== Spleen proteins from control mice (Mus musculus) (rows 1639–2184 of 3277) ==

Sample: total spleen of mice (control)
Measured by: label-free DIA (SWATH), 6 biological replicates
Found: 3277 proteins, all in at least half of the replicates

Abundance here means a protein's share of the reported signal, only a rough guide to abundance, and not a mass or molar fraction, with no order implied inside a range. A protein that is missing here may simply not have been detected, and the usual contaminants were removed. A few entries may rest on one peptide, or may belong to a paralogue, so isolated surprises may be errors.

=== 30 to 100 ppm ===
Aaas
Aars1
Abcb7
Abcg3
Abhd12
Abi1
Abi3
Acad10
Acap1
Acox3
Acp2
Acsl1
Acsl5
Adam10
Adgre5
Adrm1
Adss1
Ago2
Agps
Akr1b8
Alad
Aldh16a1
Aldh1b1
Aldh3b1
Aldh6a1
Alg5
Alox12
Alox15
Ankrd44
Anxa4
Ap1g2
Ap3b1
Apmap
Arf5
Arglu1
Arhgap30
Arhgef2
Arid1a
Arl1
Arl6ip1
Arpc1a
Arrb2
Arsb
Asrgl1
Atad1
Atg3
Atg7
Atp13a1
Atp6ap1
Atp6v1g1
Atp6v1h
Atrx
Auh
Babam2
Bacc1
Bag6
Bcas2
Bles03
Blnk
Bola2
Brd4
Btf3l4
Bysl
C3
Cab39l
Capn2
Card11
Casp3
Casp8
Cbl
Cbr4
Ccdc47
Cd36
Cd3e
Cd5
Cd81
Cd82
Cd9
Cdc40
Cdc73
Cdk11b
Cds2
Celf1
Chmp1a
Chmp1b2
Chmp3
Chordc1
Chtop
Cirbp
Ckap5
Clint1
Clpp
Clybl
Cnot1
Cnot9
Colgalt1
Commd3
Comt
Cope
Cops2
Cops3
Cops4
Copz1
Cpsf2
Cpsf7
Cpt2
Creb1
Csnk1a1
Cst3
Cstf3
Ctbp1
Ctps2
Cul3
Cutc
Cyfip1
Cyria
Dctn1
Ddi2
Ddx18
Ddx19a
Ddx27
Ddx41
Ddx42
Dffa
Dhrs4
Diaph1
Dis3
Dnajb1
Dnajc2
Dnajc3
Dnajc7
Dnm1
Dnm1l
Dnm3
Dnmt1
Dock11
Dok3
Drg1
Dtymk
Dync1i2
Dync1li1
Dynll1
Dynlrb1
Ech1
Ecpas
Edc4
Ehd3
Eif1a
Eif4e
Eif5b
Eloc
Emc1
Emd
Emg1
Ensa
Epb41l2
Ergic1
Exosc5
Exosc8
Fam107b
Fam162a
Fgd2
Fgr
Fkbp5
Fli1
Foxp1
Fxr1
Gabpa
Galk2
Galns
Gatad2a
Gatd1
Gcc1
Gda
Gfm1
Gimap5
Git2
Glg1
Glmp
Gltp
Gmfb
Gmip
Gmppa
Gnpda1
Gns
Gp1ba
Gp9
Gps1
Gtf2b
Gtpbp1
Gtpbp4
Gyg1
Haao
Hemgn
Herc4
Hibadh
Hibch
Hk3
Hmgn5
Huwe1
Hvcn1
Icam2
Ifi203
Ifitm3
Iglc2
Imp3
Inpp1
Ipo7
Ipo9
Isca2
Isg20l2
Ist1
Itgad
Itpa
Itpr3
Itsn2
Iws1
Jak1
Jpt1
Kif5b
Klc1
Kpna3
Kpna6
Kyat3
Lactb
Lamtor4
Lck
Ldhb
Lipa
Lrch4
Lrrfip1
Ly6e
Ly9
Macf1
Magt1
Man2a1
Mapk3
Max
Mbd2
Mboat7
Meaf6
Mecr
Mesd
Metap2
Mgst1
Mgst3
Micos13
Mif4gd
Mix23
Mmp8
Mmut
Mob4
Mrc1
Mrpl11
Mrpl19
Mrpl21
Mrpl37
Mrpl38
Mrpl39
Mrps23
Mrps27
Mrps5
Mrto4
Mtnd4
Mtx1
Myadm
Myo18a
Myo1f
Napg
Nat10
Naxd
Ncbp2
Ndufa3
Ndufs6
Necap2
Nelfcd
Nfkb2
Nif3l1
Nifk
Nipsnap2
Nmi
Nop9
Npepl1
Npepps
Nptn
Nqo2
Nrm
Nudt16l1
Nup107
Nup133
Nup160
Nup214
Nup35
Nup43
Nup50
Nup88
Oas1a
Ociad1
Ogt
Opa1
Osbp
Osbpl11
P01631 – Ig kappa chain V-II region 26-10
P01664 – Ig kappa chain V-III region CBPC 101
P01723 – Ig lambda-1 chain V region
P01786 – Ig heavy chain V region MOPC 47A
P06330 – Ig heavy chain V region AC38 205.12
P2rx4
Pacsin2
Padi2
Parp3
Parvg
Pcbd2
Pccb
Pcyox1
Pdcd11
Pdcd5
Pdlim2
Pdlim5
Pds5b
Pdxk
Pef1
Pelp1
Pepd
Pes1
Pfdn1
Pfdn5
Pfdn6
Pfkl
Pgap1
Pgm1
Pi4ka
Picalm
Pigk
Pigs
Pik3ap1
Pik3c3
Pik3cd
Pitpnb
Plch1
Plekha2
Plin3
Plp2
Plrg1
Pmpca
Pmpcb
Pnpt1
Polr1c
Polr2b
Polr2e
Ppie
Ppp1cc
Ppp1r12a
Ppp1r18
Ppp2r2a
Ppp2r5c
Ppp6c
Ppp6r1
Ppwd1
Pqbp1
Prcp
Prkaca
Prp4k
Prpf3
Prpf38a
Prpf38b
Prps2
Prpsap1
Prrc1
Prrc2c
Psat1
Psmb7
Psmd9
Ptcd3
Ptges2
Ptgr3
Ptgs1
Pts
Pygl
Pym1
Q8VE95 – UPF0598 protein C8orf82 homolog
Q9D937 – Uncharacterized protein C11orf98 homolog
Qki
Rab27b
Rab32
Rab5b
Rabep2
Rad23a
Rae1
Ranbp3
Rap2b
Rasal3
Rasgrp2
Rassf5
Rbbp5
Rbm10
Rbm22
Rbmx
Rdh11
Rdx
Rel
Rela
Retreg3
Rfc3
Rfc4
Rfc5
Rftn1
Rhag
Rida
Rnf213
Rnmt
Rock1
Rp2
Rpl39
Rpl7l1
Rpp30
Rps27l
Rraga
Rrp12
Rrp9
Rsl1d1
RtcA
Sart1
Scfd1
Sec13
Sec23a
Sec62
Seh1l
Selenbp1
Selenof
Senp7
Sf3b4
Sf3b5
Sgta
Sh3gl1
Sh3glb1
Shq1
Sin3a
Sipa1
Skic8
Slc14a1
Slc25a10
Slc25a20
Slc25a24
Slfn5
Sltm
Smad2
Smarca2
Smarcc1
Smarcd2
Smndc1
Snap23
Snrpb2
Snrpc
Snx1
Sord
Sorl1
Spn
Spr
Sqor
Srp54
Srpra
Srprb
Srrm1
Srsf4
Ssr3
Stag1
Stag2
Stat6
Stk17b
Stk26
Strap
Strip1
Sugt1
Sumo1
Suox
Supt4h1a/Supt4h1b
Supt6h
Sympk
Tars1
Tbc1d15
Tbcb
Tes
Tfap2b
Themis2
Thoc1
Thoc2
Thop1
Timm10
Timm17b
Timm8b
Timp3
Tlr9
Tm9sf4
Tmco1
Tmed2
Tmem11
Tmem167a
Tmx4
Tnpo3
Tollip
Tomm20
Top2a
Tradd
Traf3ip3
Trappc3
Trir
Tsfm
Tsnax
Tspo
Ttc1
Ttr
Tubb6
Txn2
Txndc12
Txnrd2
Ubap2l
Ubxn7
Uchl5
Ufl1
Ugp2
Ugt1a7
Umps
Unc119b
Utp18
Vac14
Vamp3
Vapb
Vat1
Vbp1
Vkorc1
Vps25
Vta1
Vwf
Washc5
Wdr12
Wdr18
Wdr37
Wdr77
Xpnpep1
Yars1
Zap70
Zbp1
Zc3hav1
Zcchc8
Znf22